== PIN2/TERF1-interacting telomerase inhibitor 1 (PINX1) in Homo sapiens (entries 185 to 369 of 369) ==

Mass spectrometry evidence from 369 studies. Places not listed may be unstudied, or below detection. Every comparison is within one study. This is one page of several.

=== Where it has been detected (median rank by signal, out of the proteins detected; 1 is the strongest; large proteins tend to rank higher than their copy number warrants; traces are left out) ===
* blastocyst: rank 4000 of 5800 (1 study)
* MD55A3 cells: rank 4700 of 7700 (1 study)
* proximal tubular epithelial cells: rank 4300 of 6400 (1 study)
* HepG2 cells: rank 4700 of 7800 (9 studies, middle half 4400 to 5100)
* hESC-derived organoids: rank 4500 of 7200 (1 study)
* colon organoids: rank 4500 of 6800 (1 study)
* AsPC-1 cells: rank 4400 of 6700 (1 study)
* Calu-3 cells (Homo sapiens with Severe acute respiratory syndrome coronavirus 2): rank 4700 of 7400 (3 studies, 3600 to 5000)
* SW1990 cells: rank 4600 of 7000 (1 study)
* foreskin fibroblasts: rank 4700 of 7200 (1 study)
* PANC-1 cells: rank 5200 of 8600 (1 study)
* MDA-MB-468 cells: rank 5800 of 11000 (1 study)
* NCI-H1975 cells: rank 5000 of 7900 (1 study)
* OPM-2 cells: rank 5100 of 8100 (1 study)
* leukemic stem/progenitor cells: rank 5000 of 7800 (1 study)
* mobilized peripheral blood CD34+ cells: rank 5200 of 8300 (1 study)
* 1BR3-hTERT cells: rank 4900 of 7400 (1 study)
* Merkel cell carcinoma xenograft tumor (Homo sapiens with Mus musculus): rank 5900 of 11000 (1 study)
* neural stem cells: rank 5300 of 8400 (2 studies, 4600 to 6100)
* osteoblasts: rank 4900 of 7100 (1 study)
* prostate cancer cells: rank 5800 of 9600 (1 study)
* IMR-90 cells: rank 5700 of 8500 (1 study)
* lentoid bodies: rank 5900 of 8700 (1 study)
* ARPE-19 cells: rank 5700 of 8300 (1 study)
* brain endothelial cells: rank 5900 of 8500 (1 study)

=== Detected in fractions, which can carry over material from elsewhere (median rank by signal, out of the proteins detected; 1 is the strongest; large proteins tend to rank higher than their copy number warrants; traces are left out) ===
* HCT116 cells, nucleoli: rank 180 of 970 (1 study)
* HEK293 cells, chromatin: rank 950 of 4500 (1 study)
* KBM-7 cells, chromatin: rank 900 of 3200 (1 study)

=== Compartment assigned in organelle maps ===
* nucleus: U2OS cells, NCI-H1975 cells, NCI-H2009 cells, NCI-H727 cells, Flp-In 293 cells
* nucleus, including nucleolus: HCC827 cells, NCI-H322 cells, U251 cells

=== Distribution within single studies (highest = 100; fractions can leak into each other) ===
* haematopoietic and lymphoid cancer cell lines 100, bone cancer cell lines 80, upper aerodigestive tract cancer cell lines 72, autonomic ganglia cancer cell lines 66, down to thyroid cancer cells 27
* BT-549 cells 100, LCC2 cells 74, HCC1187 cells 69, HCC1569 cells 53, down to HCC70 cells 29
* HCC38 cells 100, CAL-51 cells 98, SUM149PT cells 61, HCC1143 cells 54, down to HCC1419 cells 36
* BT-549 cells 100, HCC1599 cells 50, MDA-MB-231 cells 50, MDA-MB-468 cells 46, down to SUM185PE cells 30
* induced pluripotent stem cells 100, embryoid bodies 69, foreskin fibroblasts 25
* induced pluripotent stem cells 100, HT-29 cells 44, RKO cells 39
* embryonic stem cells 100, embryoid bodies 50, foreskin fibroblasts 46
* embryonic stem cells 100, embryoid bodies 61, foreskin fibroblasts 41
* RS4;11 cells 100, SIG-M5 cells 66, SD-1 cells 65, OCI-AML2 cells 62, down to HEL92.1.7 cells 15
* SK-MEL-1 cells 100, SK-MEL-3 cells 39, G-361 cells 31, SH-4 cells 28, down to A375 cells 17
* KYSE-270 cells 100, SU.86.86 cells 45, COR-L24 cells 11, TT cells 5
* induced pluripotent stem cells 100, HUVEC 11, iPSC-derived endothelial cells 7
* HCT116 cells 100, HEK293T cells 72, U2OS cells 66, RPE1 cells 44
* HLE cells 100, HLF cells 66, HuH-6 cells 64, PH5CH hepatocytes 56, down to SNU-182 cells 5
* Jurkat cells 100, SK-MEL-2 cells 63, SK-MEL-147 cells 61, LPS141 cells 58, down to MCF7 cells 28
* cancer-associated fibroblasts culture medium 100, pancreatic cancer cell lines culture medium 69, lung cancer cell lines culture medium 51, colorectal cancer cell lines culture medium 49
* HLE cells 100, PH5CM-LTb1 cells 81, HLF cells 65, Huh-6 cells 64, down to SNU-182 cells 5
* fractions of neural stem cells: nucleus 100, whole 33, cytosol 24
* K562 cells 100, NOMO-1 cells 65, MOLM-16 cells 49

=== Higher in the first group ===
* human A549 cells; NS1 G184R vs NS1 G184 virus (F103/M106 background): quantified only in FM G184R (n=6)
* primary human brain astrocytes cultured from healthy cortical tissue; SARS-CoV-2 infection vs mock: 1.4x (n=3)
* primary human brain astrocytes cultured from healthy cortical tissue; HIV-1 and SARS-CoV-2 co-infection vs mock: 1.5x (n=3)
* primary B cells isolated from human peripheral blood and cultured; EBV infection (2 days) vs uninfected: 3x (n=3)
* primary B cells isolated from human peripheral blood and cultured; EBV infection (4 days) vs uninfected: 2.8x (n=3)
* primary B cells isolated from human peripheral blood and cultured; EBV infection (7 days) vs uninfected: 2.2x (n=3)
* primary B cells isolated from human peripheral blood and cultured; EBV infection (14 days) vs uninfected: 1.6x (n=3)
* primary normal human bronchial epithelial cells (NHBE) grown in culture; DZNep vs vehicle, mock-infected: 2.1x (n=6)
* primary normal human bronchial epithelial cells (NHBE) grown in culture; DZNep vs vehicle, SARS-CoV-2 infected: 1.7x (n=6)
* patient-derived GNS166 glioma stem cells cultured as adherent neural stem cell cultures; 5 µM FRB44 vs untreated: 1.6x (n=4)
* patient-derived GNS166 glioma stem cells cultured as adherent neural stem cell cultures; 5 µM FRB56 vs untreated: 1.7x (n=4)
* human HEK293T cells; cPDS vs untreated: 1.5x (n=5)
* CD34-positive hematopoietic stem cells from mobilized peripheral blood of healthy donors, expanded in vitro; 14 days on 3D PDMS scaffolds vs day 0: 2.4x (n=4)
* human HT-1080 cells; NCGC-6782 (1 µM, 24 h) vs DMSO: 1.6x (n=4)
* human induced pluripotent stem cells 201B7 vs human dermal fibroblasts HDF1388 in culture; iPSC 201B7 vs parental dermal fibroblasts: quantified only in iPSC (n=3)
* human Jurkat T cells; activation for 6 h vs unstimulated: 1.6x (n=3)
* human K029A melanoma cells; pitavastatin plus GGPP vs pitavastatin alone, in BRAF-inhibitor resistant cells: 1.3x (n=3)
* lysosomes isolated by Lyso-IP from human K562 CRISPRi cells (total lysosomal extract); MYLIP knockdown vs non-targeting control: 1.4x (n=3)
* human LNCaP prostate cancer cells vs human RWPE-1 benign prostate epithelial cells; LNCaP prostate cancer cells vs benign RWPE-1 cells, both in MEM: 1.5x (n=3)
* early-stage non-small cell lung cancer tumours; large cell neuroendocrine carcinoma vs adenocarcinoma: 1.3x (n=10)
* IL-2 expanded human MAIT cells isolated from blood and cultured; stimulation (anti-CD3/CD28, IL-12, IL-18, 18 h) vs IL-2 only: 1.9x (n=4)
* in vitro stimulated primary human T cells; chronic vs acute stimulation at day 6: 3.3x (n=3)

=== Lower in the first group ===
* human 1BR3-hTERT immortalized fibroblasts; 6 Gy irradiation (48 h) vs untreated, in PBRM1 knockout cells: 2.2x (n=2)
* human A549 cells; PR8 wild-type influenza A virus infection vs mock: 1.9x (n=6)
* human Calu-3 cells; SARS-CoV-2 infection (24 h) vs mock: 1.3x (n=3)
* human CHLA-10 Ewing sarcoma cells with doxycycline-inducible EWSR1-FLI1 shRNA; doxycycline-induced EWSR1-FLI1 knockdown vs untreated: 2x (n=3)
* differentiated epithelial cells of human colon organoids grown in vitro vs stem cells of human colon organoids grown in vitro; differentiated cells vs stem cells: 1.8x (n=3)
* 10-week cortical organoids differentiated from human induced pluripotent stem cells vs human induced pluripotent stem cells (UCLiOO017-A-1 line); cortical organoids (IDMA medium) vs undifferentiated iPSCs: quantified only in iPSC (n=3)
* human neural stem cells differentiated in culture for 14 days vs human neural stem cells in culture; 14 days of differentiation (PBS) vs undifferentiated: 1.7x (n=3)
* embryoid bodies differentiated from human hi12 iPSCs vs human hi12 induced pluripotent stem cells; embryoid bodies vs iPSCs: 1.5x (n=3)
* embryoid bodies differentiated from human H9 embryonic stem cells vs human H9 embryonic stem cells; embryoid body differentiation vs undifferentiated stem cells: 2x (n=3)
* embryoid bodies differentiated from human HS980 embryonic stem cells vs human HS980 embryonic stem cells; embryoid body differentiation vs undifferentiated stem cells: 1.6x (n=3)
* human GSC456 glioblastoma stem cells; YRDC knockdown vs control knockdown, both in high threonine medium: 1.3x (n=4)
* human HCC827 lung adenocarcinoma cells; gefitinib-resistant HCC827/GR vs parental HCC827: 2.4x (n=3)
* urea-soluble insoluble fraction of human HEK293 cells transfected with huntingtin exon 1 constructs; Httex1 72Q vs Httex1 16Q: 2x (n=3)
* human HEK293 cells; ATP5F1B knockout vs wild type: 1.6x (n=3)
* human HEK293T cells; chronic heat stress 39 °C for 4 days vs 37 °C, Hsp90α knockout: 1.7x (n=3)
* human HEK293T cells; chronic heat stress 39 °C for 4 days vs 37 °C, Hsp90β knockout: 1.7x (n=3)
* human HFFF-TERT telomerase-immortalised foreskin fibroblasts; MVA infection with cytosine arabinoside (18 h) vs mock-infected: 1.5x (n=2)
* human HT-1080 cells; PSTK knockout vs wild type, both treated with BSO: 2.8x (n=5)
* human HT29 colorectal cancer cells; PHD2 and GSTP1 double knockout vs control: 1.6x (n=3)
* proliferative early-passage human IMR90 lung fibroblasts; DMAG-17 (3 days) vs untreated: 2x (n=3)
* proliferative early-passage human IMR90 lung fibroblasts; serum starvation (0.01% FBS, 1 day) vs complete medium: 2.5x (n=3)
* induced hepatocytes differentiated from human iPSCs in culture vs human induced pluripotent stem cells; induced hepatocytes vs iPSCs, both control: quantified only in iPSC control (n=5)
* human hiPSC-derived Ngn2-induced neurons vs human hiPSCs; Ngn2-induced neurons (18 days) vs hiPSCs: 9.8x (n=2)
* human iPSC-derived NGN2-induced glutamatergic neurons; differentiation time point 10 vs time point 1: 3.2x (n=2)
* H9 human embryonic stem cells differentiating into induced neurons by NGN2 induction; day 1 vs day 0 of neuronal differentiation: 1.7x (n=2)
* H9 human embryonic stem cells differentiating into induced neurons by NGN2 induction; day 2 vs day 0 of neuronal differentiation: 2.4x (n=2)
* H9 human embryonic stem cells differentiating into induced neurons by NGN2 induction; day 4 vs day 0 of neuronal differentiation: 3.2x (n=2)
* H9 human embryonic stem cells differentiating into induced neurons by NGN2 induction; day 6 vs day 0 of neuronal differentiation: 3.7x (n=2); this study has 3 more such comparisons
* human iPSC-derived cells carrying doxycycline-inducible NGN2, cultured feeder-free; day 7 of neuronal induction vs undifferentiated iPSCs: 11x (n=3)
* human iPSC-derived cells carrying doxycycline-inducible NGN2, cultured feeder-free; day 14 of neuronal induction vs undifferentiated iPSCs: 9.9x (n=3)
* human iPSC-derived cardiomyocytes; day 60 vs day 5 of maturation, wild type: quantified only in WT day 5 (n=3)
* human iPSC-derived cardiomyocytes; day 60 vs day 5 of maturation, cTnC D65A mutant: quantified only in D65A day 5 (n=3)
* human iPSC-derived endothelial cells vs human induced pluripotent stem cells; iPSC-derived endothelial cells (day 21) vs undifferentiated iPSCs: 11x (n=3)
* human induced pluripotent stem cells differentiated into keratinocytes in culture; day 17 of differentiation vs day 0: 3.8x (n=5)
* human KOLF2.1J iPSCs differentiated into neurons in culture; day 3 of neuronal differentiation vs undifferentiated iPSCs: 2x (n=5)
* human KOLF2.1J iPSCs differentiated into neurons in culture; day 7 of neuronal differentiation vs undifferentiated iPSCs: 2.7x (n=5)
* human KOLF2.1J iPSCs differentiated into neurons in culture; day 10 of neuronal differentiation vs undifferentiated iPSCs: 7x (n=5)
* human KOLF2.1J iPSCs differentiated into neurons in culture; day 28 of neuronal differentiation vs undifferentiated iPSCs: 2.4x (n=5)
* human NGN3-inducible iPSC-derived neurons (NGN3m line) differentiated in culture; day 3 vs day 0 of doxycycline-induced NGN3 differentiation: 2x (n=3)
* human NGN3-inducible iPSC-derived neurons (NGN3m line) differentiated in culture; day 5 vs day 0 of doxycycline-induced NGN3 differentiation: 3.7x (n=3)
* human NGN3-inducible iPSC-derived neurons (NGN3m line) differentiated in culture; day 5 vs day 3 of doxycycline-induced NGN3 differentiation: 1.8x (n=3)
* human Ff-I01 iPSCs differentiated into hepatocyte-like cells in 2D culture; day 9 of differentiation vs day 0 iPSCs: 1.6x (n=3)
* human Ff-I01 iPSCs differentiated into hepatocyte-like cells in 2D culture; day 11 of differentiation vs day 0 iPSCs: 1.6x (n=3)
* human Ff-I01 iPSCs differentiated into hepatocyte-like cells in 2D culture; day 13 of differentiation vs day 0 iPSCs: 2.7x (n=3)
* human Ff-I01 iPSCs differentiated into hepatocyte-like cells in 2D culture; day 17 of differentiation vs day 0 iPSCs: 3.7x (n=2)
* human Ff-I01 iPSCs differentiated into hepatocyte-like cells in 2D culture; day 21 of differentiation vs day 0 iPSCs: 3.5x (n=3)
* human K029A melanoma cells; pitavastatin (24 h) vs DMSO, in BRAF-inhibitor resistant cells: 1.4x (n=3)
* human K029A melanoma cells; chronic BRAF-inhibitor resistant vs parental, both DMSO-treated: 1.8x (n=3)
* chronically BRAF-inhibitor adapted human K029A melanoma cells; pitavastatin (24 h) vs DMSO, in LacZ-expressing cells: 1.5x (n=3)
* human K562 cells with SNORD98 gene inactivated; PMA vs untreated, in SNORD98-inactivated cells: 1.6x (n=4)
* lysosomes isolated by Lyso-IP from human K562 CRISPRi cells (total lysosomal extract); ATP6V1E1 knockdown vs non-targeting control: 1.7x (n=3)
* immortalized human KM155C25 skeletal muscle satellite cells; differentiation day 4 (96 h) vs proliferating myoblasts (day -1): 1.3x (n=3)
* human LNCaP cells grown in charcoal-stripped serum medium; 10 nM R1881 vs ethanol vehicle: 2.2x (n=3)
* human LUHMES cells differentiated towards neurons in culture; day 15 of differentiation vs day 0, wild type: quantified only in WT day 0 (n=3)
* human MCF7 breast cancer cells; long-term estrogen deprivation vs parental regular medium: 1.7x (n=3)
* human MDA-MB-231 breast cancer cells; palbociclib (7 days) vs DMSO, in serum-containing medium: 1.9x (n=2)
* human MDA-MB-231 breast cancer cells; palbociclib (7 days) vs DMSO, serum-free medium for the last 24 h: 1.6x (n=3)
* human MHH-ES-1 Ewing sarcoma cells with doxycycline-inducible EWSR1-FLI1 shRNA; doxycycline-induced EWSR1-FLI1 knockdown vs untreated: 1.8x (n=3)
* human MM1.S multiple myeloma cells; dexamethasone plus spironolactone 10 µM vs solvent control: 1.6x (n=4)
* human MOLM-14 acute myeloid leukemia cells; crenolanib plus HPI-1 combination vs DMSO control: 1.4x (n=3)
* 3D neural stem cell spheroids derived from human SBAD2 iPSCs by neural induction vs human SBAD2 induced pluripotent stem cells; day 21 neural stem cells vs day 0 iPSCs: quantified only in hiPSC D0 (n=5)
* human PANC-1 pancreatic cancer cells; RMC-7977 (168 h) vs DMSO: 1.8x (n=3)
* pancreatic cells differentiated in vitro from human embryonic stem cell line HUES8; day 59 duct-like organoids vs day 13 pancreatic progenitors: 1.7x (n=3)
* human PaTu-8902 pancreatic cancer cells; 500 nM brequinar (7 days) vs DMSO: 1.5x (n=3)
* human PaTu-8902 pancreatic cancer cells; 5 uM brequinar (7 days) vs DMSO: 2.3x (n=3)
* human PC3 cells; compound T (48 h) vs DMSO: 1.7x (n=3)
* human RC-K8 lymphoma cell clones; ZNF217 knockout vs wild type: 1.6x (n=4)
* human ReNcell neural stem cells differentiated into neurons; day 3 vs day 0 of neuronal induction, 2D culture: 4.3x (n=2)
* human ReNcell neural stem cells differentiated into neurons; day 8 vs day 0 of neuronal induction, 2D culture: 4x (n=2)
* human ReNcell neural stem cells differentiated into neurons; day 18 vs day 0 of neuronal induction, 2D culture: 3.4x (n=2)
* human ReNcell neural stem cells differentiated into neurons; day 3 vs day 0 of neuronal induction, 3D culture: 2.2x (n=2); this study has 2 more such comparisons
* in vitro differentiated human SGBS adipocytes; 10 µM TCBPS vs DMSO (4 days): 2.1x (n=4)
* human SU-DHL-6 diffuse large B cell lymphoma cells; DOT1L inhibitor plus EZH2 inhibitor vs DMSO: 1.6x (n=4)
* human SW1222 colorectal cancer cells; hypoxia vs normoxia, both at pH 6.4: 2.1x (n=3)
* human SW1222 colorectal cancer cells; acidic pH 6.4 vs pH 7.4, both in hypoxia: 1.7x (n=3)
* human SW620 colorectal adenocarcinoma cells; Pladienolide B (1.5 nM, 48 h) vs untreated: 1.3x (n=3)
* human naive pluripotent stem cells differentiated in 2D culture toward trophectoderm; 2% DMSO vs N2B27 medium without DMSO: 1.8x

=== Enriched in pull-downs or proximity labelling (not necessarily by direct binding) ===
* anti-p62 immunoprecipitates from human A549 cells vs IgG control immunoprecipitates from human A549 cells; p62 pull-down vs IgG control, untreated cells: 3.6x (n=4)
* nuclear extract pull-downs from human diffuse midline glioma cells; CBX2 pull-down vs parental control: 8.3x (n=3)
* tagged-bait pull-downs from human Flp-In T-REx 293 cells; ADAR1 p110 wild-type bait vs GFP control bait, interferon treated: quantified only in p110 WT IFN (n=3)
* tagged-bait pull-downs from human Flp-In T-REx 293 cells; ADAR1 p150 wild-type bait vs GFP control bait, interferon treated: quantified only in p150 WT IFN (n=3)
* proximity-labelled proteins in human Flp-In T-REx 293 UPF3B knockout cells; TurboID-UPF3B wild type vs TurboID control: quantified only in UPF3B wild type (n=3)
* streptavidin pull-downs of biotinylated proteins from human HEK293 Flp-In T-REx cells expressing FLAG-TurboID constructs; full-length RNPS1-TurboID vs NLS-TurboID control: 3.7x (n=4)
* streptavidin pull-downs of biotinylated proteins from human HEK293 Flp-In T-REx cells expressing Myc-UltraID constructs; full-length RNPS1-UltraID vs NLS-UltraID control: quantified only in RNPS1 full-length (n=4)
* streptavidin pull-downs of biotinylated proteins from human Flp-In T-REx HEK293 cells; TurboID-SCAPER pull-down vs untagged cells, both with combretastatin A4: quantified only in SCAPER CA4 (n=2)
* streptavidin pull-downs from human HEK293 cells; EHMT2-BirA*Flag pull-down vs BirA*Flag alone: 5.6x (n=3)
* pull-downs with recombinant AMP-Rlig1 from lysates of human HEK293 Rlig1-knockout cells vs pull-downs with beads alone from lysates of human HEK293 Rlig1-knockout cells; AMP-Rlig1 pull-down vs bead control, unstressed cells: 470x (n=3)
* pull-downs with recombinant K57A-Rlig1 from lysates of human HEK293 Rlig1-knockout cells vs pull-downs with beads alone from lysates of human HEK293 Rlig1-knockout cells; K57A-Rlig1 pull-down vs bead control, unstressed cells: 180x (n=3)
* human HEK293T cells, nucleus proximity-labeling samples; BmTyr with Cu labeling vs untransfected: quantified only in BmTyr Cu (n=3)
* human 293T cells; organic solvent extraction followed by Ti4+-IMAC capture vs total cell lysate: 31x (n=3)
* human 293T cells; organic solvent extraction of cross-linked nucleic acid-protein complexes vs total cell lysate: 6.9x (n=3)
* streptavidin pull-downs from human HEK293T cells; miniTurbo-CSNK1G1 (30 min biotin) vs miniTurbo-V5 alone (60 min biotin): quantified only in CK1γ1 bait (n=3)
* streptavidin pull-downs of biotinylated proteins from human HEK293T cells expressing miniTurbo fusions; MAFG miniTurbo pull-down (DMSO) vs NLS-miniTurbo control: 13x (n=2)
* anti-FLAG pull-downs from human HEK293T cells; Flag-YTHDC1 pull-down vs empty vector pull-down: 6.5x (n=3)
* His6-tagged bait pull-downs on m-IMAC columns from human MCF-7 cell lysate; His6-Max pull-down vs His6-GFP control pull-down: 3.1x (n=3, technical repeats)
* anti-IgG, anti-CXXC1 and anti-SETD1 immunoprecipitations from human multiple myeloma cells; CXXC1 pull-down vs IgG control: quantified only in CXXC1 IP (n=4)
* streptavidin pull-downs from human U2OS Flp-In T-REx cells expressing TurboID fusions, induced with tetracycline for 24 h; TurboID-TAp53γ pull-down vs TurboID alone: 2.1x (n=3)
* streptavidin pull-downs from human U2OS Flp-In T-REx cells expressing TurboID fusions, induced with tetracycline for 24 h; TurboID-Δ133p53α pull-down vs TurboID alone: 2.8x (n=3)
* streptavidin pull-downs from human U2OS Flp-In T-REx cells expressing TurboID fusions, induced with tetracycline for 24 h; TurboID-Δ133p53β pull-down vs TurboID alone: 2.6x (n=3)
* streptavidin pull-downs from human U2OS Flp-In T-REx cells expressing TurboID fusions, induced with tetracycline for 24 h; TurboID-Δ40p53α pull-down vs TurboID alone: 4.3x (n=3)

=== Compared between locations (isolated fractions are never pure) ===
* Homo sapiens culture medium; CAF secretome vs colorectal cancer cell secretome: 2x higher (n=9)
* Homo sapiens CD4+ T cells; nucleus vs cytosol, resting cells: 3.6x higher (n=3)
* Homo sapiens cultured cells; nucleus vs cytoplasm in mock-infected cells: 100x higher (n=4)
* Homo sapiens; fibroblasts vs iPSCs: 4x lower (n=3)
* Homo sapiens; foreskin fibroblasts vs H9 embryonic stem cells: 2.2x lower (n=3)
* Homo sapiens; foreskin fibroblasts vs HS980 embryonic stem cells: 2.4x lower (n=3)
* Homo sapiens; HT-29 cells vs iPSCs: 2.3x lower (n=3)
* Homo sapiens; HUVECs vs iPSCs: 6.8x lower (n=3)
* human neural stem cells; nucleus vs whole cell input: 2.9x higher (n=4)
* human neural stem cells; nucleus vs cytosol: 3.5x higher (n=4)
* Homo sapiens; RKO cells vs iPSCs: 2.5x lower (n=3)

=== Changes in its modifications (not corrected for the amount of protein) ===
* S110 phosphorylation (Q96BK5): human BL-2 Burkitt lymphoma cells; 30 min anti-IgM stimulation vs unstimulated, both with DMSO solvent: 1.5x lower (n=2)
* S112 phosphorylation (Q96BK5): human BL-2 Burkitt lymphoma cells; 30 min anti-IgM stimulation vs unstimulated, both with DMSO solvent: 2.9x higher (n=2)
* S161 phosphorylation (Q96BK5): human BL-2 Burkitt lymphoma cells; 30 min anti-IgM stimulation vs unstimulated, both with DMSO solvent: 1.5x lower (n=2)